== malE (Maltose/maltodextrin-binding periplasmic protein), Escherichia coli ==

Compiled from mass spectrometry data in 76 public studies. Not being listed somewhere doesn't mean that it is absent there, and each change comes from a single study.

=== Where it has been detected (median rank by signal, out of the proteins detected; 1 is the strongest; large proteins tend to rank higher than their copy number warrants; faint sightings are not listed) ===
- cultured cells (Escherichia coli with Piromyces finnis)  #14 of 1600 (1 study)
- cultured cells (Escherichia coli with Escherichia virus T7)  #90 of 2700 (1 study)
- adhered cells  #82 of 1000 (1 study)
- biofilm  #150 of 2100 (2 studies, 140 to 160)
- cultured cells  #150 of 1700 (62 studies, middle half 79 to 260)
- bdelloplasts (Escherichia coli with Bdellovibrio bacteriovorus)  #150 of 670 (1 study)
- cultured cells (Escherichia coli with Escherichia phage hildybeyeler)  #330 of 2400 (1 study)

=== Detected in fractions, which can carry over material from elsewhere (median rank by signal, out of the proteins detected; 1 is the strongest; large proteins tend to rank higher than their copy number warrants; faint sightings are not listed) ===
- cultured cells, cell surface  #14 of 700 (1 study)
- cultured cells, biomineralized gold nanoparticles  #33 of 230 (1 study)
- cultured cells, outer membrane vesicles  #53 of 210 (1 study)
- cultured cells, insoluble fraction  #250 of 1900 (3 studies, 120 to 540)
- cultured cells, inclusion bodies  #240 of 1100 (1 study)
- cultured cells, protein aggregates  #700 of 2400 (1 study)

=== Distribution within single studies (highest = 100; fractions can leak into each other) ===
- fractions of cultured cells: Tris/Triton X-100-soluble fraction 100, Tris-soluble fraction 24

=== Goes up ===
- Escherichia coli K-12 MG1655 cells; L31 deletion vs wild type: 1.5× (n=3)
- Escherichia coli K-12 DH5α cells grown in M9LB medium; early stationary phase vs exponential phase: 1.6× (n=3)
- formatotrophic engineered Escherichia coli strains carrying a mevalonate pathway plasmid, grown on formate and glucose; K4M-derived strains (cnFDH) vs K4e parent (psFDH), during mevalonate production: 4.6× (n=4)
- engineered formatotrophic Escherichia coli K4 strains carrying the mevalonate pathway plasmid; K4M* strain vs K4e parental strain, during mevalonate production: 3.3× (n=4)
- engineered formatotrophic Escherichia coli K4 strains carrying the mevalonate pathway plasmid; evolved K4Me1 vs K4e parental strain, during mevalonate production: 9.5× (n=4)
- engineered formatotrophic Escherichia coli K4 strains carrying the mevalonate pathway plasmid; evolved K4Me2 vs K4e parental strain, during mevalonate production: 4.5× (n=4)
- engineered formatotrophic Escherichia coli K4 strains; K4M* strain vs K4e parental strain: 6.4× (n=3); this study has 2 more such comparisons
- Escherichia coli BW25113 cells grown in Mueller Hinton broth, exponential phase; tolC ybjP double deletion vs wild type, exponential phase: 1.6× (n=3)
- engineered E. coli strain MX203 cultures; 0.05 mM IPTG vs no IPTG, phaB plasmid: 1.5× (n=3)
- human SNU-C5 colorectal cancer cells; EPEC-0 infection (2 h) vs uninfected: 9.7× (n=2)
- human SNU-C5 colorectal cancer cells; EPEC-1 infection (2 h) vs uninfected: 62× (n=2)
- human SNU-C5 colorectal cancer cells; EPEC-2 infection (2 h) vs uninfected: 42× (n=2)
- human SNU-C5 colorectal cancer cells; EPEC-1 TirAA infection (2 h) vs uninfected: 66× (n=2)

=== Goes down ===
- Escherichia coli MG1655 cells grown in LB; dnaKJ deletion vs wild type: 4.9× (n=2)
- Escherichia coli MG1655 cells grown in LB; dnaKJ and lon deletion vs wild type: 9.9× (n=2)
- Escherichia coli BW25113 cultures carrying the pMW118 vector; CP4-57 prophage deletion vs wild type, both with pMW118 vector: 1.6× (n=3)
- Escherichia coli BW25113 cultures carrying the pMW118 vector; ssrA deletion vs wild type, both with pMW118 vector: 1.5× (n=3)
- Escherichia coli K-12 cells; editing-deficient IleRS vs wild-type IleRS, both with clpB deletion and valine added: 2.5× (n=4)
- Escherichia coli K-12 cells; valine added vs no addition, editing-deficient IleRS with clpB deletion: 3.6× (n=4)
- Escherichia coli K-12 cells; norvaline added vs no addition, editing-deficient IleRS with clpB deletion: 1.9× (n=4)
- Escherichia coli K-12 cells; valine added vs no addition, editing-deficient IleRS: 3.5× (n=4)
- Escherichia coli K-12 cells; norvaline added vs no addition, editing-deficient IleRS: 2.3× (n=4)
- Escherichia coli W3110 Δrha cells carrying a rhamnose-inducible expression vector, grown in LB; periplasmic hGH production (DsbA signal peptide) vs empty vector: 4.5× (n=3)
- Escherichia coli W3110 Δrha cells carrying a rhamnose-inducible expression vector, grown in LB; periplasmic hGH production (OmpA signal peptide) vs empty vector: 4.4× (n=3)
- Escherichia coli W3110 Δrha cells carrying a rhamnose-inducible expression vector, grown in LB; periplasmic hGH production (PhoA signal peptide) vs empty vector: 3.2× (n=3)
- uropathogenic Escherichia coli CFT073 cells grown in MOPS glucose minimal medium; fur deletion vs wild type, anaerobic growth: 1.7× (n=3)
- Escherichia coli K-12 MG1655 cells grown in MOPS glucose minimal medium; fur deletion vs wild type, anaerobic growth: 2.1× (n=3)
- Escherichia coli K-12 cells growing in LB; 90 min outgrowth vs stationary phase (0 min): 3.9× (n=2)
- extraintestinal pathogenic Escherichia coli strain UTI89 grown in LB to mid-log phase; miaA deletion vs wild type: 7× (n=3)
- Escherichia coli K-12 MG1655 cells grown in Gutnick minimal medium and nitrogen-starved for 24 h; hfq deletion vs wild type: 1.6× (n=3)
- Escherichia coli ATCC 25922 grown to early stationary phase in Mueller-Hinton broth; nitroxoline-resistant mutant M1 vs wild type: 150× (n=4)
- Escherichia coli ATCC 25922 grown to early stationary phase in Mueller-Hinton broth; nitroxoline-resistant mutant M7 vs wild type: 7.4× (n=4)
- Escherichia coli ATCC 25922 grown to early stationary phase in Mueller-Hinton broth; nitroxoline-resistant mutant M10 vs wild type: 4.9× (n=4)
- Escherichia coli K-12 MG1655 cultures; lon E240K suppressor vs rnpA49 parent, both at 30 C: 1.6× (n=2)
- Escherichia coli K-12 MG1655 cultures; lon E240K suppressor vs rnpA49 parent, both at 40 C: 1.7× (n=2)
- Escherichia coli K-12 MG1655 cultures; 5x rnpA49 amplification vs rnpA49 parent, both at 40 C: 1.6× (n=2)
- Escherichia coli ATCC 25922 cultures in LB medium; recA deletion vs wild type, both treated with ciprofloxacin: 4× (n=6)
- Escherichia coli clinical isolate FI14 cultures in LB medium; recA deletion vs wild type, both treated with ciprofloxacin: 4.3× (n=6)
- Escherichia coli BW25113 cells grown anaerobically in LB with nitrate; tusA deletion vs wild type: 1.8× (n=3)
- Escherichia coli BW25113 cells grown anaerobically in LB with nitrate; mnmA deletion vs wild type: 1.8× (n=3)
- Escherichia coli BW25113 cells grown in M9 minimal medium; argR deletion vs wild type, both in glucose: 1.7× (n=3)
- Escherichia coli BW25113 cells grown in M9 minimal medium; glucose plus casamino acids vs glucose only, wild type: 2× (n=3)
- Escherichia coli cells grown in M9 minimal medium; glucose plus casamino acids vs glucose only, strain LY177: 2.5× (n=3)
- Escherichia coli K-12 MG1655 cells in late stationary phase LB culture; tsp deletion vs wild type: 1.6× (n=3)

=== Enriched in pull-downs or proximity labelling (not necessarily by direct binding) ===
- streptavidin pull-downs from wild-type Escherichia coli cell lysate; Ap3A photoaffinity probe with UV vs beads only: 5.7× (n=3)
- streptavidin pull-downs from wild-type Escherichia coli cell lysate; Ap3A photoaffinity probe vs control compound con-1: 6.4× (n=3)

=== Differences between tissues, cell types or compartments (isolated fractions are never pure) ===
- Escherichia coli K-12 MG1655 cells grown in LB to early stationary phase; Tris/Triton X-100-soluble fraction vs Tris-soluble fraction: 6× higher (n=3)